Positive-mode metabolites in LPS-primed mouse peritoneal macrophages that engulfed Jurkat cells (4 h)

LPS-primed mouse peritoneal macrophages were fed fluorescently labelled human Jurkat T cells for one hour. The Jurkat cells were live and coated with IgG, so they were taken up through antibody (Fc receptor)-mediated phagocytosis. Unengulfed cells were washed away and the macrophages were left to digest their cargo. At 4 h, macrophages carrying the fluorescent label were sorted out and extracted for positive-mode LC-MS.

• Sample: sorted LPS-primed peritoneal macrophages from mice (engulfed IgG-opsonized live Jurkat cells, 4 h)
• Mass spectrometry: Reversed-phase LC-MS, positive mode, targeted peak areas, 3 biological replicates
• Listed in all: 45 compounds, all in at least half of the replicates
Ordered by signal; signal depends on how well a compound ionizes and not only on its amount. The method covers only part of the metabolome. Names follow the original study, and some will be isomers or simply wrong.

• Spermidine
• Choline
• Nicotinamide
• Leucine
• Proline
• Glycine
• Tryptophan
• Spermine
• Valine
• Lysine
• Creatine
• Putrescine
• Adenosine
• Glutamic acid
• Arginine
• Hypoxanthine
• Cytosine
• Acetylcholine
• Glutamine
• Citrulline
• Phenylalanine
• Phosphoserine
• 5-Oxoproline
• Tyrosine
• Cysteine
• Ornithine
• 4-Acetamidobutanoic acid
• Methionine
• Uracil
• Pyridoxamine
• cIMP
• Thymine
• trans-4-Hydroxyproline
• Guanine
• Threonine
• Methionine sulfoxide
• Glucosamine
• Picolinic acid
• Xanthine
• Inosine
• Adenine
• Sphingosine
• Norepinephrine
• Guanosine
• Thymidine

Spermidine is again among the most intense signals, with spermine, putrescine and amino acids such as leucine, proline and tryptophan also high. Some of the signal may come from the ingested human Jurkat cells and not from the macrophages' own metabolism.